Homo sapiens LPCAT3, Lysophospholipid acyltransferase 5 [Q6P1A2] (entries 1 to 298 of 597)

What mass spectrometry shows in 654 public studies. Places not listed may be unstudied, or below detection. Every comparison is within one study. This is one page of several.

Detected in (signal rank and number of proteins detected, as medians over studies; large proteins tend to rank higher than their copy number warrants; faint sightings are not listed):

jejunal enterocytes — no. 280 of 6200 (1 study)
prostate cancer organoids — no. 340 of 7100 (1 study)
jejunal mucosa — no. 580 of 6400 (1 study)
jejunal enteroids — no. 820 of 6700 (1 study)
cultured adipocytes — no. 840 of 6000 (1 study)
MKN45 cells — no. 650 of 2400 (1 study)
intestinal organoid monolayers (Homo sapiens with microbial community) — no. 1100 of 6300 (1 study)
NUGC-4 cells — no. 690 of 2300 (1 study)
CaOV3 cells — no. 1000 of 5000 (1 study)
hepatocytes — no. 920 of 3500 (7 studies, 460 to 1300)
Flp-In T-REx 293 cells — no. 1500 of 8300 (1 study)
LGG275 astrocytoma cells — no. 1200 of 5300 (1 study)
exocrine pancreas — no. 1200 of 5800 (2 studies, 1200 to 1300)
liver spheroids — no. 1300 of 5900 (1 study)
adipose tissue mast cells — no. 900 of 3000 (1 study)
sperm — no. 1200 of 5000 (5 studies, 1100 to 1400)
adipocytes — no. 1000 of 3700 (2 studies, 960 to 1100)
AML blasts — no. 1300 of 5800 (2 studies, 720 to 1900)
SW1463 cells — no. 1600 of 8600 (1 study)
skin mast cells — no. 940 of 2900 (1 study)
OV231 cells — no. 1500 of 7200 (1 study)
hepatocyte spheroids — no. 990 of 3200 (3 studies, 950 to 1400)
bile duct — no. 1200 of 4600 (1 study)
intermediate monocytes — no. 1200 of 4100 (1 study)
iPSC-derived dopaminergic neurons — no. 1700 of 8800 (1 study)
PSN1 cells — no. 1700 of 8900 (1 study)
cultured cancer cells — no. 1700 of 8300 (1 study)
patient-derived tumoroids — no. 1500 of 6600 (1 study)
KM12 cells — no. 1500 of 6700 (1 study)
LS1034 cells — no. 1700 of 7900 (1 study)
hepatic stellate cells — no. 1500 of 6400 (1 study)
AML cells — no. 1400 of 5700 (3 studies, 1300 to 3700)
LNCaP cells — no. 1500 of 6000 (7 studies, 950 to 2400)
induced hepatocytes — no. 1500 of 5900 (1 study)
primary hepatocytes — no. 1400 of 5400 (2 studies, 1100 to 1700)
liver metastasis — no. 1600 of 7000 (1 study)
liver — no. 1300 of 4700 (20 studies, middle half 1000 to 1700)
enteroids — no. 1600 of 6300 (1 study)
iPSC-derived cardiac cells — no. 1600 of 6800 (1 study)
soleus muscle — no. 1400 of 4700 (2 studies, 480 to 2200)
CD4+ T cells — no. 1800 of 7700 (1 study)
liver microtissues — no. 740 of 1300 (1 study)
retinal pigment epithelium — no. 1700 of 7100 (1 study)
HT-29 cells — no. 1900 of 8300 (4 studies, 660 to 5000)
pancreatic cancer cells — no. 1600 of 5900 (2 studies)
olfactory mucosa — no. 1200 of 3300 (1 study)
Huh-7 Lunet cells — no. 1100 of 2700 (1 study)
lung tumor — no. 1800 of 6800 (2 studies, 1800 to 1900)
tonsil — no. 1600 of 5000 (1 study)
skin tumor — no. 1800 of 6500 (1 study)
kidney cortex — no. 1700 of 6200 (1 study)
placental villi (Homo sapiens with Zika virus) — no. 1300 of 3200 (1 study)
blood — no. 1300 of 3400 (1 study)
peripheral blood AML blasts — no. 1700 of 5500 (1 study)
intestinal epithelial cell monolayers — no. 1600 of 5500 (1 study)
thoracic aorta — no. 1800 of 6800 (1 study)
SK-BR-3 cells — no. 1500 of 4400 (2 studies, 800 to 2200)
monocytes — no. 1200 of 2800 (1 study)
HEK293A cells — no. 1500 of 4400 (1 study)
blood platelets — no. 1300 of 3200 (3 studies, 1000 to 1400)
adrenal gland — no. 1800 of 6300 (3 studies, 1600 to 2100)
pancreas — no. 1600 of 4500 (5 studies, 1400 to 3200)
infected red blood cells (Plasmodium falciparum with Homo sapiens) — no. 1000 of 1900 (1 study)
occipital artery — no. 1500 of 4200 (1 study)
iPSC-derived microglia — no. 1900 of 6500 (3 studies, 600 to 3200)
peripheral blood leukemia cells — no. 1800 of 5600 (3 studies, 1400 to 2100)
leukemic stem/progenitor cells — no. 2100 of 7800 (1 study)
placental villi — no. 1400 of 3200 (1 study)
BT-474 cells — no. 2100 of 7700 (2 studies, 1400 to 2900)
LPS141 cells — no. 2000 of 6600 (1 study)
monocytes (Homo sapiens with Zika virus) — no. 1300 of 2800 (1 study)
metastatic pancreatic ductal adenocarcinoma tumor — no. 2000 of 7000 (1 study)
platelets — no. 1400 of 3500 (5 studies, 720 to 2200)
duodenum — no. 940 of 1500 (1 study)
blood neutrophils — no. 1500 of 3800 (7 studies, 700 to 2300)
microglia — no. 2100 of 7200 (1 study)
heart — no. 1600 of 4200 (3 studies, 1400 to 2400)
CD34+ bone marrow cells — no. 1600 of 4100 (1 study)
hepatocyte-like cells — no. 1400 of 3300 (1 study)
N/TERT-1 keratinocytes — no. 2100 of 6900 (1 study)
ovarian tumor — no. 2100 of 7300 (3 studies, 1600 to 3700)
glioma stem cells — no. 2100 of 7000 (3 studies, 1900 to 2600)
JHOC-5 cells — no. 2100 of 6900 (2 studies, 1900 to 2200)
1411H cells — no. 1200 of 2100 (1 study)
liver sinusoidal endothelial cells — no. 2100 of 6800 (1 study)
HepG2 cells — no. 2100 of 7000 (16 studies, middle half 1600 to 2800)
IGROV1 cells — no. 1800 of 5200 (1 study)
meningioma — no. 1200 of 2100 (1 study)
MEG-01 cells — no. 2200 of 7300 (2 studies, 2100 to 2300)
pancreatic islets — no. 2000 of 5800 (2 studies, 1700 to 2300)
pancreatic ductal adenocarcinoma cells — no. 990 of 1400 (1 study)
valve interstitial cells — no. 2300 of 7600 (1 study)
HFE145 cells — no. 1300 of 2400 (1 study)
NALM-6 cells — no. 2400 of 8100 (1 study)
OE19 cells — no. 1500 of 3200 (1 study)
monocyte-derived macrophages — no. 2000 of 5700 (5 studies, 1600 to 2900)
LS174T cells — no. 2100 of 6000 (1 study)
mobilized peripheral blood CD34+ cells — no. 2400 of 8300 (1 study)
temporal artery — no. 1700 of 4200 (1 study)
MDA-MB-231-LM2 cells — no. 2000 of 5600 (1 study)
sputum — no. 1400 of 2600 (1 study)
craniopharyngioma — no. 1600 of 3600 (1 study)
CD4+ CAR-T cells — no. 1900 of 5100 (1 study)
U2OS cells — no. 2200 of 6400 (11 studies, middle half 1900 to 3000)
skin — no. 1700 of 4100 (6 studies, 740 to 3000)
A2780 cells — no. 2200 of 6300 (2 studies, 1700 to 2700)
granulosa cells — no. 2000 of 5200 (2 studies, 1100 to 2900)
SW620 cells — no. 2300 of 6800 (3 studies, 2100 to 4900)
testis — no. 2100 of 5700 (1 study)
cholangiocytes — no. 2400 of 7500 (1 study)
bone marrow reticulocytes — no. 1200 of 1700 (1 study)
OVSAHO cells — no. 2000 of 5000 (1 study)
skeletal muscle — no. 1600 of 3200 (7 studies, 1200 to 2200)
thyroid — no. 1300 of 2200 (1 study)
AsPC-1 cells — no. 2300 of 6700 (1 study)
SiHa cells (Homo sapiens with Human papillomavirus type 16) — no. 1800 of 3900 (1 study)
prostate tumor orthograft (Homo sapiens with Mus musculus) — no. 1600 of 3000 (1 study)
KM12C cells — no. 2400 of 6800 (1 study)
mature monocyte-derived dendritic cells (Homo sapiens with human herpesvirus 2) — no. 1800 of 3800 (1 study)
AC16 cells — no. 2300 of 6500 (2 studies, 1700 to 2900)
HFF-1 cells — no. 2400 of 7200 (2 studies, 1900 to 3000)
monocyte-derived mature dendritic cells (Homo sapiens with Human alphaherpesvirus 2) — no. 1800 of 3900 (1 study)
embryoid bodies — no. 2800 of 9500 (1 study)
MDA-MB-231 cells — no. 2400 of 7000 (9 studies, middle half 2000 to 5100)
SK-OV-3 cells — no. 2000 of 4900 (1 study)
tumor pericytes — no. 2200 of 5600 (1 study)
pericytes — no. 2400 of 6500 (1 study)
SW480 cells — no. 2500 of 7400 (6 studies, 2100 to 5100)
HaCaT cells — no. 2700 of 8400 (3 studies, 1400 to 3900)
myocardium — no. 2300 of 6000 (1 study)
HEK293 Flp-In cells — no. 2700 of 8400 (1 study)
CD8+ CAR-T cells — no. 2400 of 6400 (1 study)
ME-1 cells — no. 2300 of 5800 (1 study)
Caco-2 cells — no. 2000 of 4500 (5 studies, 630 to 2500)
brown adipocytes — no. 1700 of 3100 (1 study)
kidney organoids — no. 2000 of 4200 (1 study)
urinary bladder — no. 2100 of 4600 (1 study)
RMG-1 cells — no. 1500 of 2500 (1 study)
pancreatic tumor epithelium — no. 1700 of 3200 (1 study)
pleura — no. 2300 of 5500 (1 study)
WaGa cells (Homo sapiens with Merkel cell polyomavirus) — no. 2000 of 4200 (1 study)
HCC1937 cells — no. 2000 of 4100 (1 study)
Huh7 cells (Homo sapiens with Severe acute respiratory syndrome coronavirus 2) — no. 2700 of 7600 (1 study)
KURAMOCHI cells — no. 2200 of 5100 (1 study)
OV81.2 cells — no. 2600 of 7200 (1 study)
Capan-2 cells — no. 2200 of 4900 (1 study)
KM12SM cells — no. 2600 of 6700 (1 study)
SK-N-BE(2) cells — no. 2700 of 7600 (1 study)
dermal fibroblasts — no. 2400 of 5700 (5 studies, 1600 to 3300)
ascending colon — no. 1500 of 2300 (1 study)
iPSC-derived macrophages — no. 1900 of 3700 (1 study)
hepatic progenitor cells — no. 1900 of 3400 (1 study)
T-REx-293 cells — no. 2700 of 7100 (2 studies, 2300 to 3100)
VCaP cells — no. 2500 of 6300 (2 studies, 2100 to 3000)
OE33 cells — no. 2400 of 5500 (1 study)
mature monocyte-derived dendritic cells (Homo sapiens with human herpesvirus 1) — no. 2000 of 3800 (1 study)
kidney — no. 2000 of 3900 (3 studies, 1500 to 2200)
NB1 cells — no. 3000 of 8300 (2 studies, 2700 to 3300)
UMRC-2 cells — no. 1600 of 2400 (1 study)
iPSC-derived astrocytes — no. 2700 of 6800 (3 studies, 2500 to 3500)
HL-60 cells — no. 2400 of 5500 (4 studies, 1500 to 3600)
MOLM-13 cells — no. 2500 of 5800 (3 studies, 910 to 3600)
lung microvascular endothelial cells — no. 2200 of 4600 (1 study)
HMy2.C1R cells — no. 2900 of 7700 (1 study)
fibroblasts — no. 2900 of 7600 (1 study)
colon mucosa — no. 2200 of 4600 (2 studies, 1800 to 2700)
MV4-11 cells — no. 2800 of 7000 (4 studies, 1800 to 3600)
LNCaP AI cells — no. 2700 of 6700 (1 study)
iPSC-derived neurons — no. 2900 of 7500 (4 studies, 1900 to 5400)
proximal tubular epithelial cells — no. 2700 of 6400 (1 study)
embryonic stem cells — no. 3000 of 8100 (4 studies, 1800 to 3500)
colorectal adenoma — no. 2400 of 5200 (2 studies, 2000 to 2800)
exocrine pancreas parenchyma — no. 1700 of 2500 (1 study)
NCI-H1975 cells — no. 3000 of 7900 (1 study)
prostate cancer cells — no. 3100 of 8400 (2 studies, 1700 to 4500)
NCI-H2030 cells — no. 2700 of 6200 (1 study)
colorectal tumor — no. 2700 of 6100 (3 studies, 1200 to 3700)
esophagus — no. 2600 of 5800 (3 studies, 1100 to 2700)
MCF-7 cells — no. 2800 of 6900 (15 studies, middle half 2500 to 3900)
MCF10A cells — no. 2900 of 7200 (5 studies, 1800 to 4600)
colon — no. 2300 of 4400 (4 studies, 970 to 3400)
monocyte-derived mature dendritic cells (Homo sapiens with Human alphaherpesvirus 1) — no. 2200 of 3900 (1 study)
iPSC-derived endothelial cells — no. 2800 of 6700 (1 study)
RCC4 cells — no. 2800 of 6300 (1 study)
ES-2 cells — no. 2400 of 4800 (1 study)
BT-20 cells — no. 2700 of 6000 (2 studies, 2400 to 3000)
Merkel cell carcinoma xenograft tumor (Homo sapiens with Mus musculus) — no. 3600 of 11000 (1 study)
ileum — no. 2100 of 3500 (1 study)
bladder cancer cell lines — no. 2400 of 4900 (1 study)
imBMEP-A cells — no. 2100 of 3500 (1 study)
H441 cells — no. 3100 of 7700 (2 studies, 2600 to 3500)
HepAD38 cells — no. 2300 of 4400 (1 study)
monocyte-derived mature dendritic cells — no. 2200 of 3900 (1 study)
WI-38 cells — no. 1800 of 2500 (1 study)
Huh7 cells — no. 3000 of 7400 (9 studies, middle half 2700 to 4500)
pancreatic duct-like organoids — no. 2300 of 4200 (1 study)
HEK293 cells — no. 3000 of 7100 (25 studies, middle half 2700 to 3700)
induced pluripotent stem cells — no. 3100 of 7900 (10 studies, middle half 2300 to 3500)
synovial membrane — no. 3000 of 7000 (1 study)
lung — no. 3300 of 8800 (3 studies, 1800 to 5100)
neutrophils — no. 2300 of 4100 (2 studies, 2000 to 2600)
Calu-3 cells — no. 3100 of 7400 (2 studies, 2300 to 3900)
MKL-1 cells (Homo sapiens with Merkel cell polyomavirus) — no. 2300 of 3900 (1 study)
peripheral blood mononuclear cells — no. 2800 of 6100 (4 studies, 1700 to 3200)
left ventricle — no. 2800 of 6200 (3 studies, 2200 to 2900)
PL-21 cells — no. 2700 of 5700 (1 study)
pancreatic tumor — no. 3300 of 8200 (2 studies, 1700 to 4900)
KG-1a cells — no. 2800 of 6000 (1 study)
SNU-C5 cells (Homo sapiens with Escherichia coli) — no. 3500 of 9100 (1 study)
cytotrophoblast progenitor cells — no. 2000 of 2900 (1 study)
colon goblet cells — no. 3000 of 6800 (1 study)
Burkitt lymphoma tumor — no. 2500 of 4900 (1 study)
HEK293T cells — no. 3200 of 7400 (11 studies, middle half 2500 to 3500)
HPAF-II cells — no. 2600 of 4900 (1 study)
MRC-5 cells — no. 2800 of 5900 (1 study)
iPSC-derived midbrain dopaminergic neurons — no. 3000 of 6800 (2 studies, 2300 to 3700)
CD4+CCR6+ T cells — no. 2600 of 5000 (1 study)
breast tumor — no. 2700 of 5400 (2 studies, 2600 to 2900)
HFF-1 cells (Homo sapiens with Human betaherpesvirus 5) — no. 2600 of 5100 (1 study)
TT cells — no. 3300 of 8100 (1 study)
LX-2 cells — no. 3200 of 7300 (2 studies, 2800 to 3600)
Calu-3 cells (Homo sapiens with Severe acute respiratory syndrome coronavirus 2) — no. 3200 of 7400 (4 studies, 2000 to 4200)
SNU-C5 cells — no. 3300 of 8000 (1 study)
trophectoderm-like cells — no. 3500 of 8600 (1 study)
Caco-2 cells (Homo sapiens with Severe acute respiratory syndrome coronavirus 2) — no. 2700 of 5200 (3 studies, 2000 to 2700)
macrophages — no. 2200 of 3600 (2 studies, 2100 to 2300)
GP2d cells — no. 2900 of 6200 (1 study)
iPSC-derived cardioids — no. 2500 of 4600 (1 study)
293T cells — no. 3300 of 7600 (1 study)
colorectal cancer organoids — no. 3000 of 6300 (2 studies)
ovarian clear cell carcinoma cells — no. 2900 of 6100 (1 study)
UT-7 cells — no. 2900 of 5900 (1 study)
HEL cells — no. 2800 of 5500 (1 study)
DU145 cells — no. 3000 of 6200 (2 studies, 2500 to 3500)
breast — no. 3200 of 7300 (1 study)
colon organoids — no. 2800 of 5400 (2 studies, 1500 to 4100)
THP-1 cells — no. 3000 of 6000 (7 studies, 1700 to 3700)
A549 cells — no. 3200 of 7200 (17 studies, middle half 2600 to 3900)
pancreatic stroma — no. 2800 of 5300 (1 study)
293T cells (Homo sapiens with Severe acute respiratory syndrome coronavirus 2) — no. 3300 of 7600 (1 study)
KG-1 cells — no. 3000 of 6000 (1 study)
pericytes (Homo sapiens with Human immunodeficiency virus 1 with Severe acute respiratory syndrome coronavirus 2) — no. 3100 of 6500 (1 study)
cerebral organoids — no. 3300 of 7200 (4 studies, 2000 to 4300)
COR-L24 cells — no. 3600 of 8500 (1 study)
HUVEC — no. 3600 of 8500 (3 studies, 2600 to 5300)
bronchial epithelial cells — no. 2400 of 3700 (1 study)
22Rv1 cells — no. 3000 of 6000 (5 studies, 2400 to 3500)
EGI-1 cells — no. 3000 of 5800 (1 study)
head and neck squamous cell carcinoma tumor — no. 3700 of 9200 (1 study)
DLD-1 cells — no. 3700 of 8900 (3 studies, 2100 to 5900)
SET-2 cells — no. 3000 of 5900 (1 study)
placenta barrier model — no. 3300 of 7000 (1 study)
pluripotent stem cells — no. 3000 of 5600 (1 study)
stem cell-derived cardiomyocyte aggregates — no. 2500 of 4000 (1 study)
skeletal muscle myotubes — no. 2400 of 3600 (1 study)
Hep3B2.1-7 cells — no. 3200 of 6600 (1 study)
H1299 cells — no. 3500 of 7500 (2 studies, 3300 to 3600)
PEO1 cells — no. 3200 of 6300 (1 study)
PC-3 cells — no. 3400 of 7200 (6 studies, 750 to 4600)
pericytes (Homo sapiens with Severe acute respiratory syndrome coronavirus 2) — no. 3200 of 6500 (1 study)
interventricular septum — no. 2900 of 5400 (1 study)
gastric cancer cell lines — no. 3500 of 7500 (1 study)
T cells — no. 2800 of 4800 (4 studies, 2600 to 2900)
iPSC-derived cardiomyocytes — no. 3200 of 6300 (4 studies, 1400 to 4000)
EA.hy926 cells — no. 3600 of 7900 (2 studies, 3000 to 4100)
MIA PaCa-2 cells — no. 3100 of 6100 (8 studies, middle half 2600 to 3400)
KYSE-270 cells — no. 3700 of 8300 (1 study)
anterior lens capsule — no. 3000 of 5500 (1 study)
Huh7 cells (Homo sapiens with MERS coronavirus) — no. 3400 of 6900 (1 study)
HT-1080 cells — no. 3700 of 8200 (1 study)
SUM159PT cells — no. 3000 of 5600 (4 studies, 1400 to 4800)
glioblastoma — no. 3700 of 8300 (2 studies, 3200 to 4200)
skull — no. 2900 of 5100 (1 study)
451Lu cells — no. 2600 of 4000 (1 study)
K562 cells — no. 3400 of 7000 (11 studies, middle half 2700 to 4200)
OVCAR-3 cells — no. 3800 of 8700 (2 studies, 3800 to 3900)
iPSC-derived cardiomyocyte differentiation culture — no. 2700 of 4400 (1 study)
A673 cells — no. 3300 of 6300 (1 study)
HPAC cells — no. 3200 of 6100 (1 study)
NCI-H660 cells — no. 4000 of 9500 (1 study)
MRC-5 cells (Homo sapiens with Simian adenovirus Y25 with Severe acute respiratory syndrome coronavirus 2) — no. 3200 of 5900 (1 study)
Jurkat cells — no. 3600 of 7500 (7 studies, 2800 to 4600)
mature monocyte-derived dendritic cells — no. 2600 of 3800 (1 study)
LM2 cells — no. 3500 of 7100 (1 study)
mesangial cells — no. 3500 of 6800 (1 study)
U937 cells — no. 3600 of 7300 (1 study)
MUTZ-3 cells — no. 2700 of 4200 (1 study)
H4 cells — no. 3000 of 5100 (1 study)
A549 cells (Homo sapiens with Simian adenovirus Y25 with Severe acute respiratory syndrome coronavirus 2) — no. 3400 of 6400 (1 study)
Kasumi-1 cells — no. 3000 of 5200 (2 studies, 2900 to 3100)
AGS cells — no. 3100 of 5300 (3 studies, 1900 to 3100)
SH-SY5Y cells — no. 4000 of 8900 (6 studies, 1800 to 6300)
BE(2)-C cells — no. 3700 of 7400 (1 study)
vertebra — no. 3200 of 5700 (1 study)
heart left ventricle — no. 3500 of 6800 (2 studies, 2200 to 4900)
MDA-MB-468 cells — no. 3900 of 8200 (2 studies, 1800 to 5900)
HCT116 cells — no. 3500 of 6700 (15 studies, middle half 2800 to 4000)
THP-1 macrophages — no. 3200 of 5600 (4 studies, 2500 to 4300)